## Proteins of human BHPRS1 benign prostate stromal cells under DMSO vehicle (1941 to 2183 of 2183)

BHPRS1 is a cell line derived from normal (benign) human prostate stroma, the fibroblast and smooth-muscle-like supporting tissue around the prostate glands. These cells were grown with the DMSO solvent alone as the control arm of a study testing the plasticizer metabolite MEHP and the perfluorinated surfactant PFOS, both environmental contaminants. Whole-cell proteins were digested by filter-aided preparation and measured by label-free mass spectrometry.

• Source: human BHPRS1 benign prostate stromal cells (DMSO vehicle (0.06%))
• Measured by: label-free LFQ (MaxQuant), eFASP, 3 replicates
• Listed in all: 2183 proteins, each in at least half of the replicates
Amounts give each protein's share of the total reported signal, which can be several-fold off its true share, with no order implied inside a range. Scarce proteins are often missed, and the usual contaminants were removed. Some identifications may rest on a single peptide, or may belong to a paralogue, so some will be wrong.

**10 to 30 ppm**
symbol	accession	name
ACSF2	Q96CM8	Medium-chain acyl-CoA ligase ACSF2, mitochondrial
AGTRAP	Q6RW13	Type-1 angiotensin II receptor-associated protein
AKAP8L	Q9ULX6	A-kinase anchor protein 8-like
AKT1	P31749	RAC-alpha serine/threonine-protein kinase
AMPD2	Q01433	AMP deaminase 2
AP3M1	Q9Y2T2	AP-3 complex subunit mu-1
ATP6V1D	Q9Y5K8	V-type proton ATPase subunit D
BAZ1B	Q9UIG0	Tyrosine-protein kinase BAZ1B
BCL10	O95999	B-cell lymphoma/leukemia 10
BRK1	Q8WUW1	Protein BRICK1
BYSL	Q13895	Bystin
C11orf54	Q9H0W9	Ester hydrolase C11orf54
CASP4	P49662	Caspase-4
CCDC22	O60826	Coiled-coil domain-containing protein 22
CDKN2AIPNL	Q96HQ2	CDKN2AIP N-terminal-like protein
CEP170	Q5SW79	Centrosomal protein of 170 kDa
CHMP2B	Q9UQN3	Charged multivesicular body protein 2b
CNPY4	Q8N129	Protein canopy homolog 4
COL4A1	P02462	Collagen alpha-1(IV) chain
COL7A1	Q02388	Collagen alpha-1(VII) chain
COLEC10	Q9Y6Z7	Collectin-10
COPS7A	Q9UBW8	COP9 signalosome complex subunit 7a
CTNNA2	P26232	Catenin alpha-2
DDX24	Q9GZR7	ATP-dependent RNA helicase DDX24
DENND10	Q8TCE6	DENN domain-containing protein 10
DFFA	O00273	DNA fragmentation factor subunit alpha
DHX29	Q7Z478	ATP-dependent RNA helicase DHX29
DNAAF5	Q86Y56	Dynein axonemal assembly factor 5
DNAJC2	Q99543	DnaJ homolog subfamily C member 2
DNMT1	P26358	DNA (cytosine-5)-methyltransferase 1
ELAC2	Q9BQ52	Zinc phosphodiesterase ELAC protein 2
EMC3	Q9P0I2	ER membrane protein complex subunit 3
EPN1	Q9Y6I3	Epsin-1
EPS8	Q12929	Epidermal growth factor receptor kinase substrate 8
EXOC7	Q9UPT5	Exocyst complex component 7
F3	P13726	Tissue factor
FKBP15	Q5T1M5	FK506-binding protein 15
FKBP5	Q13451	Peptidyl-prolyl cis-trans isomerase FKBP5
FLII	Q13045	Protein flightless-1 homolog
FLYWCH2	Q96CP2	FLYWCH family member 2
FOXK1	P85037	Forkhead box protein K1
GAK	O14976	Cyclin-G-associated kinase
GATAD2B	Q8WXI9	Transcriptional repressor p66-beta
GET4	Q7L5D6	Golgi to ER traffic protein 4 homolog
GFUS	Q13630	GDP-L-fucose synthase
GJA1	P17302	Gap junction alpha-1 protein
GLIPR2	Q9H4G4	Golgi-associated plant pathogenesis-related protein 1
GNL1	P36915	Guanine nucleotide-binding protein-like 1
GOLGA5	Q8TBA6	Golgin subfamily A member 5
GRB2	P62993	Growth factor receptor-bound protein 2
GRSF1	Q12849	G-rich sequence factor 1
HBS1L	Q9Y450	HBS1-like protein
HOOK3	Q86VS8	Protein Hook homolog 3
ICAM1	P05362	Intercellular adhesion molecule 1
IFIT5	Q13325	Interferon-induced protein with tetratricopeptide repeats 5
IFT25	Q9Y547	Intraflagellar transport protein 25 homolog
ILVBL	A1L0T0	2-hydroxyacyl-CoA lyase 2
KIFBP	Q96EK5	KIF-binding protein
KRI1	Q8N9T8	Protein KRI1 homolog
KYNU	Q16719	Kynureninase
LAMA5	O15230	Laminin subunit alpha-5
LARS2	Q15031	Leucine--tRNA ligase, mitochondrial
LEMD2	Q8NC56	LEM domain-containing protein 2
LPAR1	Q92633	Lysophosphatidic acid receptor 1
LPCAT1	Q8NF37	Lysophosphatidylcholine acyltransferase 1
MAP7D1	Q3KQU3	MAP7 domain-containing protein 1
MBD2	Q9UBB5	Methyl-CpG-binding domain protein 2
MMP2	P08253	72 kDa type IV collagenase
MRPL16	Q9NX20	Large ribosomal subunit protein uL16m
MRPL38	Q96DV4	Large ribosomal subunit protein mL38
MRPS14	O60783	Small ribosomal subunit protein uS14m
MRPS21	P82921	Small ribosomal subunit protein bS21m
MRPS25	P82663	Small ribosomal subunit protein mS25
MTOR	P42345	Serine/threonine-protein kinase mTOR
NAPG	Q99747	Gamma-soluble NSF attachment protein
NCAPD2	Q15021	Condensin complex subunit 1
NCKAP1	Q9Y2A7	Nck-associated protein 1
NIFK	Q9BYG3	MKI67 FHA domain-interacting nucleolar phosphoprotein
NIP7	Q9Y221	60S ribosome subunit biogenesis protein NIP7 homolog
NOC3L	Q8WTT2	Nucleolar complex protein 3 homolog
NOL3	O60936	Nucleolar protein 3
NT5C2	P49902	Cytosolic purine 5'-nucleotidase
NUMB	P49757	Protein numb homolog
NUP160	Q12769	Nuclear pore complex protein Nup160
NUP37	Q8NFH4	Nucleoporin Nup37
NUP54	Q7Z3B4	Nucleoporin p54
NUP62	P37198	Nuclear pore glycoprotein p62
OAS3	Q9Y6K5	2'-5'-oligoadenylate synthase 3
OGA	O60502	Protein O-GlcNAcase
OVCA2	Q8WZ82	Esterase OVCA2
PARN	O95453	Poly(A)-specific ribonuclease PARN
PCCB	P05166	Propionyl-CoA carboxylase beta chain, mitochondrial
PDS5A	Q29RF7	Sister chromatid cohesion protein PDS5 homolog A
PEX11B	O96011	Peroxisomal membrane protein 11B
PIP4P1	Q86T03	Type 1 phosphatidylinositol 4,5-bisphosphate 4-phosphatase
PKN2	Q16513	Serine/threonine-protein kinase N2
PLRG1	O43660	Pleiotropic regulator 1
PNPLA6	Q8IY17	Patatin-like phospholipase domain-containing protein 6
POLR1C	O15160	DNA-directed RNA polymerases I and III subunit RPAC1
PPP1R8	Q12972	Nuclear inhibitor of protein phosphatase 1
PRKAG1	P54619	5'-AMP-activated protein kinase subunit gamma-1
PRPF3	O43395	U4/U6 small nuclear ribonucleoprotein Prp3
PSEN1	P49768	Presenilin-1
PSMG2	Q969U7	Proteasome assembly chaperone 2
PTPN23	Q9H3S7	Tyrosine-protein phosphatase non-receptor type 23
PTPRK	Q15262	Receptor-type tyrosine-protein phosphatase kappa
PUM1	Q14671	Pumilio homolog 1
PWP1	Q13610	Periodic tryptophan protein 1 homolog
RAB34	Q9BZG1	Ras-related protein Rab-34
RAB9A	P51151	Ras-related protein Rab-9A
RABGAP1	Q9Y3P9	Rab GTPase-activating protein 1
RABGEF1	Q9UJ41	Rab5 GDP/GTP exchange factor
RASA1	P20936	Ras GTPase-activating protein 1
RBM17	Q96I25	Splicing factor 45
RBM27	Q9P2N5	RNA-binding protein 27
RFC2	P35250	Replication factor C subunit 2
RFC5	P40937	Replication factor C subunit 5
RPE	Q96AT9	Ribulose-phosphate 3-epimerase
RRP15	Q9Y3B9	RRP15-like protein
RRP1B	Q14684	Ribosomal RNA processing protein 1 homolog B
SAMM50	Q9Y512	Sorting and assembly machinery component 50 homolog
SCRN2	Q96FV2	Secernin-2
SEC62	Q99442	Translocation protein SEC62
SEPTIN10	Q9P0V9	Septin-10
SEPTIN8	Q92599	Septin-8
SLC25A10	Q9UBX3	Mitochondrial dicarboxylate carrier
SLC33A1	O00400	Acetyl-coenzyme A transporter 1
SLC6A15	Q9H2J7	Sodium-dependent neutral amino acid transporter B(0)AT2
SLFN5	Q08AF3	Schlafen family member 5
SMARCA4	P51532	SWI/SNF-related matrix-associated actin-dependent regulator of chromatin subfamily A member 4
SMC4	Q9NTJ3	Structural maintenance of chromosomes protein 4
SNAP23	O00161	Synaptosomal-associated protein 23
SNW1	Q13573	SNW domain-containing protein 1
SNX27	Q96L92	Sorting nexin-27
SORD	Q00796	Sorbitol dehydrogenase
SRGAP2	O75044	SLIT-ROBO Rho GTPase-activating protein 2
SRRM1	Q8IYB3	Serine/arginine repetitive matrix protein 1
STIM1	Q13586	Stromal interaction molecule 1
STK10	O94804	Serine/threonine-protein kinase 10
STX5	Q13190	Syntaxin-5
STXBP1	P61764	Syntaxin-binding protein 1
STXBP3	O00186	Syntaxin-binding protein 3
SVIL	O95425	Supervillin
TBC1D5	Q92609	TBC1 domain family member 5
TEX264	Q9Y6I9	Testis-expressed protein 264
TFPI2	P48307	Tissue factor pathway inhibitor 2
THOC2	Q8NI27	THO complex subunit 2
TMEM258	P61165	Dolichyl-diphosphooligosaccharide--protein glycosyltransferase subunit TMEM258
TNPO2	O14787	Transportin-2
TRAFD1	O14545	TRAF-type zinc finger domain-containing protein 1
TRIM16	O95361	Tripartite motif-containing protein 16
TRMT10C	Q7L0Y3	tRNA methyltransferase 10 homolog C
TUBG1	P23258	Tubulin gamma-1 chain
UBA3	Q8TBC4	NEDD8-activating enzyme E1 catalytic subunit
UBA5	Q9GZZ9	Ubiquitin-like modifier-activating enzyme 5
UBE4A	Q14139	Ubiquitin conjugation factor E4 A
USP15	Q9Y4E8	Ubiquitin carboxyl-terminal hydrolase 15
USP39	Q53GS9	Ubiquitin carboxyl-terminal hydrolase 39
VTI1B	Q9UEU0	Vesicle transport through interaction with t-SNAREs homolog 1B
WASF2	Q9Y6W5	Actin-binding protein WASF2
ZPR1	O75312	Zinc finger protein ZPR1
ZW10	O43264	Centromere/kinetochore protein zw10 homolog

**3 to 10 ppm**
gene	accession	protein_name
ABCC1	P33527	Multidrug resistance-associated protein 1
ACOX1	Q15067	Peroxisomal acyl-coenzyme A oxidase 1
ADGRE5	P48960	Adhesion G protein-coupled receptor E5
BABAM1	Q9NWV8	BRISC and BRCA1-A complex member 1
BABAM2	Q9NXR7	BRISC and BRCA1-A complex member 2
C11orf68	Q9H3H3	UPF0696 protein C11orf68
CASK	O14936	Peripheral plasma membrane protein CASK
CC2D1B	Q5T0F9	Coiled-coil and C2 domain-containing protein 1B
CDKN2AIP	Q9NXV6	CDKN2A-interacting protein
CEBPZ	Q03701	CCAAT/enhancer-binding protein zeta
CHLSN	Q9BRJ6	Protein cholesin
CLASP1	Q7Z460	CLIP-associating protein 1
CLN5	O75503	Bis(monoacylglycero)phosphate synthase CLN5
CLPTM1L	Q96KA5	Lipid scramblase CLPTM1L
COMMD5	Q9GZQ3	COMM domain-containing protein 5
DCAF7	P61962	DDB1- and CUL4-associated factor 7
DDX3Y	O15523	ATP-dependent RNA helicase DDX3Y
DIP2B	Q9P265	Disco-interacting protein 2 homolog B
DLGAP4	Q9Y2H0	Disks large-associated protein 4
DNMBP	Q6XZF7	Dynamin-binding protein
DRG2	P55039	Developmentally-regulated GTP-binding protein 2
EIF4EBP2	Q13542	Eukaryotic translation initiation factor 4E-binding protein 2
ELP2	Q6IA86	Elongator complex protein 2
ELP3	Q9H9T3	Elongator complex protein 3
EPS15L1	Q9UBC2	Epidermal growth factor receptor substrate 15-like 1
EXOSC10	Q01780	Exosome complex component 10
FAM114A2	Q9NRY5	Protein FAM114A2
FMR1	Q06787	Fragile X messenger ribonucleoprotein 1
GADD45GIP1	Q8TAE8	Large ribosomal subunit protein mL64
GHDC	Q8N2G8	GH3 domain-containing protein
GIGYF2	Q6Y7W6	GRB10-interacting GYF protein 2
GLA	P06280	Alpha-galactosidase A
GLMN	Q92990	Glomulin
GNPDA2	Q8TDQ7	Glucosamine-6-phosphate deaminase 2
GTPBP6	O43824	Putative GTP-binding protein 6
HEXIM1	O94992	Protein HEXIM1
KRT18	P05783	Keratin, type I cytoskeletal 18
LANCL2	Q9NS86	LanC-like protein 2
MLPH	Q9BV36	Melanophilin
MPRIP	Q6WCQ1	Myosin phosphatase Rho-interacting protein
MRPS35	P82673	Small ribosomal subunit protein mS35
NACC1	Q96RE7	Nucleus accumbens-associated protein 1
NCAPG	Q9BPX3	Condensin complex subunit 3
NCDN	Q9UBB6	Neurochondrin
NCK1	P16333	SH2/SH3 adapter protein NCK1
NELFB	Q8WX92	Negative elongation factor B
NR3C1	P04150	Glucocorticoid receptor
NUP58	Q9BVL2	Nucleoporin p58/p45
OSBPL3	Q9H4L5	Oxysterol-binding protein-related protein 3
OSGEP	Q9NPF4	tRNA N6-adenosine threonylcarbamoyltransferase
PAPOLA	P51003	Poly(A) polymerase alpha
PCDHGA10	Q9Y5H3	Protocadherin gamma-A10
PDPR	Q8NCN5	Pyruvate dehydrogenase phosphatase regulatory subunit, mitochondrial
POLR2A	P24928	DNA-directed RNA polymerase II subunit RPB1
PPAT	Q06203	Amidophosphoribosyltransferase
PPM1A	P35813	Protein phosphatase 1A
PRKAA1	Q13131	5'-AMP-activated protein kinase catalytic subunit alpha-1
PTPN12	Q05209	Tyrosine-protein phosphatase non-receptor type 12
PWP2	Q15269	Periodic tryptophan protein 2 homolog
RAB27A	P51159	Ras-related protein Rab-27A
RBBP9	O75884	Serine hydrolase RBBP9
RFC4	P35249	Replication factor C subunit 4
RNF213	Q63HN8	E3 ubiquitin-protein ligase RNF213
RP2	O75695	Protein XRP2
SDF2	Q99470	Stromal cell-derived factor 2
SKIC2	Q15477	Superkiller complex protein 2
SMARCA1	P28370	SWI/SNF-related matrix-associated actin-dependent regulator of chromatin subfamily A member 1
SPTLC2	O15270	Serine palmitoyltransferase 2
SUPT5H	O00267	Transcription elongation factor SPT5
SYMPK	Q92797	Symplekin
THUMPD3	Q9BV44	tRNA (guanine(6)-N(2))-methyltransferase THUMP3
TOM1	O60784	Target of Myb1 membrane trafficking protein
UQCC1	Q9NVA1	Ubiquinol-cytochrome c reductase complex assembly factor 1
VPS13C	Q709C8	Intermembrane lipid transfer protein VPS13C
VPS16	Q9H269	Vacuolar protein sorting-associated protein 16 homolog
VWA5A	O00534	von Willebrand factor A domain-containing protein 5A
WASHC4	Q2M389	WASH complex subunit 4
WDR3	Q9UNX4	WD repeat-containing protein 3
WNK1	Q9H4A3	Serine/threonine-protein kinase WNK1
WTAP	Q15007	Pre-mRNA-splicing regulator WTAP
ZNF428	Q96B54	Zinc finger protein 428